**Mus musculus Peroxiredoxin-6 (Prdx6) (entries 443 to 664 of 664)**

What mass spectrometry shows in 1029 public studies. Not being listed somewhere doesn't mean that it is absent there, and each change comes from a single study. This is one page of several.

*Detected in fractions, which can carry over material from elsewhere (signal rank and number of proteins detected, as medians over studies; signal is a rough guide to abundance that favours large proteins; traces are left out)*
synaptosomes; rank 230 of 2300 (2 studies)
dermal microvascular endothelial cells, extracellular vesicles; rank 280 of 3300 (1 study)
cerebral cortex, synaptic membranes; rank 170 of 1100 (1 study)
TKE2 cells, extracellular vesicles; rank 170 of 1200 (1 study)
brain, amyloid plaques; rank 120 of 610 (1 study)
pancreas, soluble fraction; rank 330 of 4000 (1 study)
lung, integral membranes; rank 240 of 2200 (1 study)
retina, membranes; rank 340 of 4200 (1 study)
bone marrow, membranes; rank 500 of 8500 (1 study)
RAW264.7 cells, culture medium; rank 140 of 680 (1 study)
stem cells, chromatin; rank 360 of 4300 (1 study)
Melan-A cells, extracellular vesicles; rank 160 of 830 (1 study)
4T1 cells, extracellular vesicles; rank 190 of 1100 (1 study)
spinal cord, insoluble fraction; rank 360 of 3800 (1 study)
brain, mitochondria; rank 280 of 2400 (3 studies, 190 to 420)
liver, nuclear extract; rank 480 of 6500 (1 study)
cerebral cortex, synaptosomes; rank 480 of 6400 (2 studies, 170 to 790)
brain, peptide fraction (molecular weight cut-off filtrate); rank 150 of 630 (1 study)
liver, mitochondria; rank 280 of 2200 (3 studies, 140 to 550)
hippocampus, plaque penumbra 2; rank 130 of 440 (1 study)
3T3-J2 fibroblasts, culture medium; rank 200 of 1100 (1 study)
striatum, extracellular vesicles; rank 170 of 790 (1 study)
lung, extracellular vesicles; rank 320 of 2600 (1 study)
small intestinal epithelial cells, membranes; rank 500 of 6400 (1 study)
cortical neuron neurites, neurites; rank 450 of 4500 (1 study)
E0771 LM2 cells, plasma membrane; rank 380 of 3300 (1 study)
frontal cortex, synaptosomes; rank 370 of 3000 (1 study)
67NR cells, extracellular vesicles; rank 150 of 510 (1 study)
skeletal muscle, cytosol; rank 260 of 1500 (1 study)
primary hepatocytes, insoluble fraction; rank 320 of 2200 (1 study)
small intestine, extracellular vesicles; rank 210 of 900 (1 study)
inferior colliculus, synaptosome-enriched P2 fraction; rank 480 of 4700 (1 study)
striatum synaptosomes, synaptosomes; rank 360 of 2500 (1 study)
embryonic fibroblasts, membranes; rank 440 of 3700 (1 study)
cortical neuron soma, soma; rank 560 of 5800 (1 study)
cultured cancer cell lines, extracellular vesicles; rank 280 of 1400 (1 study)
embryonic stem cells, chromatin; rank 540 of 4900 (2 studies, 320 to 750)
primary myoblasts, cytoplasm; rank 490 of 3800 (1 study)
cortical neurons, axons; rank 270 of 1100 (1 study)
mesothelial cells, membranes; rank 640 of 6000 (1 study)
C2C12 myotubes, culture medium; rank 290 of 1200 (1 study)
T-cell blasts, T-cell immunological synaptosomes; rank 480 of 3300 (1 study)
bone marrow-derived macrophages, extracellular vesicles; rank 240 of 830 (1 study)
heart, membranes; rank 520 of 3800 (2 studies, 340 to 690)
liver, extracellular vesicles; rank 320 of 1400 (1 study)
kidney, nuclear extract; rank 780 of 7200 (1 study)
cerebellum, synaptic membranes; rank 510 of 3000 (1 study)
cytotoxic T cells, extracellular vesicles; rank 360 of 1500 (1 study)
MIN6 cells, extracellular vesicles; rank 300 of 1100 (1 study)
liver, extracellular matrix; rank 520 of 2800 (1 study)
heart, mitochondria; rank 440 of 2000 (3 studies, 360 to 500)
hippocampus, FACS-sorted mossy fiber synaptosomes; rank 500 of 2400 (1 study)
MH-S cells, extracellular vesicles; rank 680 of 4300 (1 study)
iKras PDAC cells, RNA-bound proteins (OOPS interface); rank 500 of 2200 (1 study)
B16-F10 cells, extracellular vesicles; rank 400 of 1300 (1 study)
cerebral cortex, synaptic fraction; rank 440 of 1700 (1 study)
brain, membranes; rank 680 of 3700 (4 studies, 62 to 1100)
brain, synaptosomes; rank 490 of 1800 (1 study)
brown adipose tissue, mitochondria; rank 760 of 4300 (1 study)
T-cell blasts, exosomes; rank 700 of 3500 (1 study)
striatum, synaptic membranes; rank 620 of 2700 (2 studies, 360 to 880)
brain, nucleus; rank 700 of 3100 (1 study)
liver, nucleus; rank 670 of 2800 (1 study)
epiblast stem cells, chromatin; rank 810 of 4000 (1 study)
early differentiated embryonic stem cells, chromatin; rank 840 of 4200 (1 study)
intestinal organoids, mitochondria; rank 700 of 2700 (1 study)
kidney, extracted fraction; rank 650 of 2300 (1 study)

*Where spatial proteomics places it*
cytosol; E14TG2a cells, RAW264.7 cells

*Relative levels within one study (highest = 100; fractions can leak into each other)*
liver mitochondria 100, kidney mitochondria 10, brown adipose tissue mitochondria 3, heart mitochondria 3
blastocyst 100, morula 58, 2-cell embryo 27, 8-cell embryo 26, down to 1-cell embryo 21
right ventricle 100, left ventricle 97, left atrium 50, right atrium 48
podocytes 100, glomerular endothelial cells 33, mesangial cells 30
lung 100, liver 76, telencephalon 43, cerebellum 37, down to skeletal muscle 27
liver 100, brain 43, kidney 29
lung 100, thymus 59, spleen 57, kidney 16
blastocyst 100, morula 70, 4-cell embryo 52, 8-cell embryo 50, down to late 1-cell embryo 34
cultured microglia 100, BV-2 cells 77, microglia 34
liver 100, brain 34, kidney 30
lung 100, liver 45, heart 42, gonadal adipose tissue 40, down to stomach 12
dorsal spinal cord 100, paw skin 71, sciatic nerve 63, dorsal root ganglion 30
fractions of neural stem cells: cytosol 100, whole 57, nucleus 7
retina 100, cone photoreceptors 32, rod photoreceptors 31
fractions of 4T1 cells: large extracellular vesicles 100, 2800 g pellet 83, blebbisomes 66, small extracellular vesicles 53, down to motile vesicles 44

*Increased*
trametinib plus nintedanib (3 days) vs untreated, in secreted proteins in concentrated culture supernatant of mouse 9091 pancreatic cancer cells: 1.6x (n=3)
trametinib plus nintedanib (7 days) vs untreated, in secreted proteins in concentrated culture supernatant of mouse 9091 pancreatic cancer cells: 1.7x (n=3)
blastocyst vs full-grown oocyte, in blastocysts from C57BL/6J female x PWK/PhJ male mice, cultured in vitro from 8-cell embryos vs full-grown oocytes of C57BL/6J female mice: 3x (n=2)
Candida albicans infection vs naive, in wild-type mice, in blood plasma of C57BL/6J wild-type mice: 3.8x (n=6)
yeast infection (72 h) vs naive, in wild-type mice, in blood plasma of 8-week-old C57BL/6J wild-type mice: 3.8x (n=6)
5 days after Trypanosoma brucei brucei infection vs before infection, in control Black mice, in blood plasma of C57BL/6 (Black) mice: 3.2x (n=4)
5 days after Trypanosoma brucei brucei infection vs before infection, in haptoglobin-knockout mice, in blood plasma of haptoglobin-knockout mice: 2.9x (n=4)
M1 polarisation vs M0, wild-type macrophages, in conditioned medium (secretome) of cultured wild-type mouse bone marrow-derived macrophages: 1.6x (n=4)
amyloid plaques of APPPS1-21 mice vs regions of non-transgenic littermates, in laser-microdissected brain tissue regions of mice: 4.2x (n=6)
4 weeks vs 1 week of age, in brain of C57BL/6J mice: 3.2x (n=9)
cold (6 °C) for 7 days vs thermoneutrality (30 °C), in crude mitochondrial fraction from brown adipose tissue of adult mice: 1.9x (n=3)
12 weeks high-fat diet vs chow diet, in wild type, in brown adipose tissue of mice: 1.7x (n=4)
18 months vs 3 months of age, A30P transgenic, in cerebrospinal fluid of mice: 3.4x (n=6)
lysolecithin lesion at 7 dpi vs no injection, in corpus callosum of mice: 1.7x (n=4)
lysolecithin lesion at 14 dpi vs no injection, in corpus callosum of mice: 2.4x (n=5)
Dmxl1 and Dmxl2 double knockout vs control sgRNA, in conditioned Opti-MEM medium (secretome) of doxycycline-induced Cas9 mouse embryonic fibroblasts: 1.6x (n=5)
48 h of epiblast-like cell induction vs untreated, in mouse embryonic stem cells (E14TG2a) differentiated towards epiblast-like cells: 1.8x (n=4)
72 h of epiblast-like cell induction vs untreated, in mouse embryonic stem cells (E14TG2a) differentiated towards epiblast-like cells: 1.6x (n=4)
epiblast-like stem cells (72 h) vs 2iL ground state, in mouse E14Tg2a embryonic stem cells: 1.8x (n=3)
epiblast-like cells (48 h differentiation) vs naive embryonic stem cells, both wild type, in epiblast-like cells differentiated for 48 h from mouse J1 embryonic stem cells vs naive mouse J1 embryonic stem cells cultured in 2i/LIF: 4.1x (n=3)
2'-fucosyllactose supplementation vs none, both on a high-fat diet, in faeces of mice: 4x (n=9)
48 h vs 0 h, in mouse embryonic stem cell-derived gastruloids: 1.5x (n=3)
72 h vs 0 h, in mouse embryonic stem cell-derived gastruloids: 1.6x (n=3)
heterozygous Chchd10 mutant knock-in vs wild type, in heart tissue of mice: 1.4x (n=4)
Tg-SwDI vs wild type, both placebo treated, in hippocampus of female mice: 1.7x (n=4)
hypoxia (10% O2) 24 h vs normoxia, in mouse HL-1 cardiomyocyte cells: 1.6x (n=3)
hypoxia (10% O2) 48 h vs normoxia, in mouse HL-1 cardiomyocyte cells: 1.8x (n=3)
Keap1 knockdown vs wild type, in mitochondria-enriched fractions from early-passage intestinal organoids of C57BL/6 mice: 2.8x (n=3)
differentiated enterocyte-like state (Wnt inhibition with IWP-2) vs crypt-like state (Wnt stimulation with CHIR99021), in mini-gut organoids grown from mouse Lgr5+ intestinal stem cells in Matrigel: 1.5x (n=3)
differentiated (Wnt inhibition, IWP-2) vs crypt-like (Wnt stimulation, CHIR99021), in mini-gut organoids grown in Matrigel from mouse Lgr5+ intestinal stem cells: 1.5x (n=3)
4 weeks vs 1 week of age, in kidney of C57BL/6J mice: 2.2x (n=10)
postnatal day 30 vs postnatal day 1, wild type, in whole lenses of postnatal day 30 C57BL/6J mice vs whole lenses of postnatal day 1 C57BL/6J mice: 1.4x (n=3)
Crybb3 promoter deletion vs wild type, 3 months old, in whole lenses of 3-month-old C57BL/6 mice: 1.5x (n=2)
NPLC0393 vs no NPLC0393, both with CCl4, in liver of male C57BL/6 mice: 1.6x (n=3)
4 weeks vs 1 week of age, in liver of C57BL/6J mice: 2.2x (n=10)
Neisseria OMVs (50 µg/mL, 24 h) vs PBS, in mouse macrophages in culture: 1.5x (n=3)
day 21 vs day 7 of osteogenic differentiation, in matrix vesicles isolated from extracellular matrix of MC3T3-E1 mouse osteoblast cultures: 1.4x (n=3)
lean-mouse adipocyte EVs (SEC) vs vehicle, in SILAC heavy-labelled mouse MIN6 insulinoma cells: 1.5x (n=4)
lean-mouse adipocyte EVs (ultracentrifugation) vs vehicle, in SILAC heavy-labelled mouse MIN6 insulinoma cells: 1.6x (n=4)
obese-mouse adipocyte EVs (ultracentrifugation) vs vehicle, in SILAC heavy-labelled mouse MIN6 insulinoma cells: 1.6x (n=4)
4F mini-oocytes (day 21) vs in vivo fully grown oocytes, in oocyte-like cells (mini-oocytes) induced in culture from mouse embryonic stem cells vs fully grown oocytes collected from ovaries of mice: 1.8x (n=3)
8F mini-oocytes (day 21) vs in vivo fully grown oocytes, in oocyte-like cells (mini-oocytes) induced in culture from mouse embryonic stem cells vs fully grown oocytes collected from ovaries of mice: 2.3x (n=3)
monocytic MDSC vs TAM, in purified monocytic myeloid-derived suppressor cells differentiated ex vivo from bone marrow of C57BL/6 mice vs ex vivo differentiated bone marrow-derived myeloid cells of C57BL/6 mice cultured in B16F0-MCSF conditioned medium: 3.9x (n=3)
valinomycin vs vehicle, in mouse NIH-3T3 fibroblasts: 2.2x (n=3)
AdipoR1 knockout vs wild type, in neural retina of mice: 1.6x (n=6)
rd10 retinal degeneration vs wild type, in retinas of young adult C57BL/6J mice raised in the dark until P28 then in cyclic light: 2x (n=6)
14-week-old vs 4-week-old females, in sciatic nerve of C57BL/6J mice: 1.7x (n=3)
smooth muscle-specific LRP1 knockout vs wild type, in superior mesenteric artery of 14-week-old mice: 1.9x (n=4)

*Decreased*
LPS + IL-4 stimulation vs naive, in primary B cells from mouse lymph nodes, activated in culture: 1.5x (n=3)
LPS (48 h) vs unchallenged, wild type mice, in bronchoalveolar lavage fluid of mice: 5.2x
LPS (48 h) vs unchallenged, mannose receptor knockout mice, in bronchoalveolar lavage fluid of mice: 9.1x
Psme3 siRNA vs control luciferase siRNA, in mouse C2C12 myoblast cells: 1.5x (n=2)
CD3/CD28 activation for 48 h vs non-stimulated, empty vector, in primary CD4+ T cells from mice transduced with an empty vector: 1.8x (n=4)
CD3/CD28 stimulation for 48 h vs not stimulated, Foxk1 knockout, in CD8+ T cells from wild-type mice: 2.2x (n=4)
germ-free vs conventional microbiota, in cecum of adult female C57BL/6J mice: 1.5x (n=7)
neonatal vs normal-hearing adult, in cochleae of male BALB/c mice vs cochleae of adult male BALB/c mice: 1.7x (n=3)
wild-type C. rodentium-attached cells (6 dpi) vs uninfected, in EpCAM+ colonic epithelial cells sorted from distal colon of C57BL/6 mice: 6.9x (n=3)
CRM12 C. rodentium-attached cells (6 dpi) vs uninfected, in EpCAM+ colonic epithelial cells sorted from distal colon of C57BL/6 mice: 5.3x (n=3)
CYLD-deficient vs wild-type, day 3 of reprogramming, in mouse embryonic fibroblasts and early iPSC colonies during reprogramming with Yamanaka factors: 1.8x (n=3)
CYLD-deficient vs wild-type, day 4 of reprogramming, in mouse embryonic fibroblasts and early iPSC colonies during reprogramming with Yamanaka factors: 1.7x (n=3)
8 weeks high-fat diet vs 8 weeks regular chow, in epididymal visceral white adipose tissue of mice: 2x (n=5)
4 weeks high-fat diet then 4 weeks chow vs 8 weeks regular chow, in epididymal visceral white adipose tissue of mice: 2.8x (n=5)
Elp3 knockout vs control, both with 50 nM rapamycin, in mouse EPP2 pancreatic cancer cells with doxycycline-induced Cas9: 1.6x (n=5)
Rbm20-R636Q homozygous (DCM) vs wild type, both given PBS, in hearts of mice: 1.6x (n=4)
Rbm20 R636Q knock-in vs wild type, in NP-40 soluble fraction of left ventricles of 14-17 week old mice: 1.3x (n=6)
Sindbis-eGFP vector (72 h) vs PBS injection, in organotypic hippocampal slice cultures from C57BL/6 mouse pups: 1.7x (n=6)
wild-type Citrobacter rodentium infection vs uninfected, in intestinal epithelial cells isolated from the colon of mice: 3.1x (n=2)
unilateral ureteral obstruction vs sham operation, in kidney of adult mice: 1.9x (n=5)
AML1-ETO-driven vs MLL-AF9-driven leukemia, in leukemia stem cell-enriched GFP+Kit+ bone marrow cells from mice transplanted with LSK cells transduced with an oncogene: 2.1x (n=4)
DEN-induced tumor vs saline-treated liver, in mitochondria isolated from liver of adult C3H/HeJ mice: 3.8x (n=8)
DEN-induced tumor vs nontumor tissue of DEN-treated mice, in mitochondria isolated from liver of adult C3H/HeJ mice: 2.4x (n=9)
Apc/Smad4 intestinal cancer cachexia vs wild-type littermates, females, in liver of C57BL/6N-background mice: 1.4x (n=2)
Apc/Smad4 intestinal cancer cachexia vs wild-type littermates, males, in liver of C57BL/6N-background mice: 1.5x (n=2)
SEKI melanoma xenograft cachexia vs tumour-free controls, females, in liver of BALB/c nude mice: 1.6x (n=2)
SEKI melanoma xenograft cachexia vs tumour-free controls, males, in liver of BALB/c nude mice: 1.3x (n=2)
CCl4 vs olive oil control, in liver of male C57BL/6 mice: 1.8x (n=3)
MYC-driven hepatocellular carcinoma (MYC on) vs normal liver (MYC off), in liver of LAP-tTA/tetO-MYC mice: 5.5x (n=9)
hepatocyte Tsc1 knockout with RagA GTP vs wild type, in livers of adult female mice after 24 h fasting: 1.5x (n=4)
Suox knockout vs wild type, in liver of mice: 2x (n=5)
liver-specific Lonp1 knockout vs wild type, in liver of mice: 1.7x (n=3)
bleomycin-induced fibrosis at day 28 vs healthy day 0, in lung tissue of mice: 1.8x (n=4)
bleomycin vs saline, in Vcan heterozygous mice, in lung tissue of mice: 2.1x (n=3)
bleomycin (21 days) vs PBS, in wild type, in lung of adult C57BL/6J mice: 1.5x (n=3)
osmotic stress (sucrose 450 mosm/L, 24 h) vs control medium, both Bpgm knockdown, in mouse embryonic fibroblast (MEF) cells: 1.6x (n=5)
24 h activation with anti-CD3/CD28 vs resting, young mice, in naive CD4+ T cells purified from spleens of mice: 1.5x (n=3)
Mettl9 knockout vs wild type, in neural stem cells differentiated in culture from mouse E14 embryonic stem cells: 1.5x (n=3)
postnatal day 5 vs day 2, in oocytes isolated from mouse ovaries: 1.8x (n=6)
beta-cell Vps41 knockout vs floxed control, in pancreatic islets of female mice: 1.5x (n=3)
Pkp2 conditional knockout vs control, in right ventricle of mice: 1.4x (n=5)
activated (CD11a-positive) vs control (CD11a-negative) CD4+ T cells, in wild-type mice, in flow-sorted splenic CD4+ T cells from Plasmodium chabaudi-infected mice at day 6 of infection: 3.7x (n=3)
activated (CD11a-positive) vs control (CD11a-negative) CD4+ T cells, in P2rx7 knockout mice, in flow-sorted splenic CD4+ T cells from Plasmodium chabaudi-infected mice at day 6 of infection: 4.1x (n=3)
Pax6+/- mutant vs Pax6+/+ control, basal tears, in tears of adult female mice: 1.9x (n=5)

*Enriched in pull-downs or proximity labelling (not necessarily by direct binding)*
BioID2-CLUH vs GFP-BioID2, in streptavidin pull-downs of biotinylated proteins from embryoid bodies derived from mouse E14 embryonic stem cells: quantified only in EB BioID2-CLUH (n=3)
wild-type Morc3-3xFLAG rescue pull-down vs untagged control pull-down, in anti-FLAG pull-downs from crosslinked chromatin of mouse embryonic stem cells: quantified only in Morc3 wt rescue (n=3)
anti-CerS2 immunoprecipitation from wild-type vs CerS2-null liver, in anti-CerS2 immunoprecipitates from liver of mice: 2.3x (n=9)
TMEM192-3xHA anti-HA LysoIP vs untagged background, cells expressing human APOE4, in anti-HA lysosome immunoprecipitates from mouse Neuro-2a neuroblastoma cells: 7.7x (n=3)
inceptor antibody IP vs isotype control IP, in anti-inceptor immunoprecipitates from testis of adult wild-type mice vs anti-IgG isotype control immunoprecipitates from testis of adult wild-type mice: 3.6x (n=6)

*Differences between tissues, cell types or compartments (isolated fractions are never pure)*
MoVes vs large EVs, in extracellular vesicles from mouse 4T1 breast cancer cells: 2.6x lower (n=3)
MDVs vs parental mitochondria, PINK1 wild-type, in Mus musculus brain: 6.6x lower (n=3)
MDVs vs parental mitochondria, PINK1 knockout, in Mus musculus brain: 4.9x lower (n=3)
brain capillary fraction vs whole brain lysate, in Mus musculus: 4.3x lower (n=4)
isolated brain endothelial cells vs full brain tissue, in Mus musculus: 2.6x lower (n=4)
cerebellum vs hippocampus, males, in Mus musculus synaptic membranes: 2.5x higher (n=4)
tuft cells vs secretory progenitors and deep crypt secretory cells, in Mus musculus: 1.8x higher (n=3)
GFP-positive interneurons vs GFP-negative cells, both from sham mice, in Mus musculus: 1.7x lower (n=6)
GFP-positive interneurons vs GFP-negative cells, both sham, in Mus musculus: 1.9x lower (n=6)
distal vs proximal colon epithelium, in Mus musculus: 2.6x higher (n=4)
dorsal spinal cord vs dorsal root ganglia, in Mus musculus: 3.4x higher (n=6)
BFP-positive vs reporter-negative cells, in FACS-sorted cells from mouse embryonic stem cell-derived gastruloids: 2.2x higher (n=3)
kidney vs liver, in Mus musculus mitochondria: 10x lower (n=5)
kidney vs liver, in Mus musculus ribosomes: 2.2x lower (n=4)
kidney vs brain, in Mus musculus: 1.5x lower (n=2)
kidney vs liver, ZT4, in Mus musculus nuclear extract: 1.8x lower (n=3)
kidney vs liver, ZT7, in Mus musculus nuclear extract: 1.5x lower (n=3)
kidney vs liver, ZT10, in Mus musculus nuclear extract: 5.8x lower (n=3)
left atrium vs left ventricle, in heart tissue of mice: 1.9x lower (n=3)
liver vs heart, in Mus musculus mitochondria: 38x higher (n=5)
liver vs kidney, in Mus musculus: 2.1x higher (n=4)
liver vs brain, in Mus musculus: 2.3x higher (n=2)
liver vs brain, in Mus musculus: 2.9x higher (n=2)
lung vs kidney, in Mus musculus: 5.5x higher (n=3)
lung vs liver, in Mus musculus membranes: 1.7x lower (n=3)
lung vs liver, ZT7, in Mus musculus nuclear extract: 7.6x higher (n=3)
nucleus vs whole cell input, in mouse neural stem cells: 8.2x lower (n=4)
nucleus vs cytosol, in mouse neural stem cells: 15x lower (n=4)
podocytes vs endothelial cells, in Mus musculus: 2.6x higher (n=5)
right atrium vs right ventricle, in heart tissue of mice: 2.1x lower (n=3)
epithelial cell-enriched fraction vs whole jejunum tissue, in Mus musculus: 1.6x lower (n=9)
exosomes vs parental cell lysate, in Mus musculus T-cell blasts: 4.1x lower (n=3)
exosomes vs parental cell lysate, in Mus musculus T-cell blasts: 1.5x lower (n=3)

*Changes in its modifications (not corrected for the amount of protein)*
S194 phosphorylation (O08709): dexamethasone vs untreated, both insulin-stimulated, in mouse 3T3-L1 adipocytes differentiated in culture: 5.8x higher (n=4)
S194 phosphorylation (O08709): HBSS starvation (1 h) vs fed DMEM, in ULK1-re-expressing cells, in ULK1/ULK2 double knockout mouse embryonic fibroblasts: 1.5x higher (n=5)
T44 phosphorylation (O08709): dexamethasone vs untreated, both insulin-stimulated, in mouse 3T3-L1 adipocytes differentiated in culture: 2.5x higher (n=4)
T44 phosphorylation (O08709): dexamethasone vs untreated, both unstimulated, in mouse 3T3-L1 adipocytes differentiated in culture: 2.2x higher (n=4)
T44 phosphorylation (O08709): long-acting glucagon analogue vs vehicle, chow diet, in liver of mice: 2.3x lower (n=4)
T93 phosphorylation (O08709): dexamethasone vs untreated, both insulin-stimulated, in mouse 3T3-L1 adipocytes differentiated in culture: 9x higher (n=4)
T93 phosphorylation (O08709): dexamethasone vs untreated, both unstimulated, in mouse 3T3-L1 adipocytes differentiated in culture: 10x higher (n=4)
T95 phosphorylation (O08709): dexamethasone vs untreated, both insulin-stimulated, in mouse 3T3-L1 adipocytes differentiated in culture: 9.3x higher (n=4)
Y89 phosphotyrosine (O08709): Fgfr2 lacking exon 18 vs full-length Fgfr2, in mouse NMuMG mammary epithelial cells stably expressing the indicated construct: 2x higher (n=3)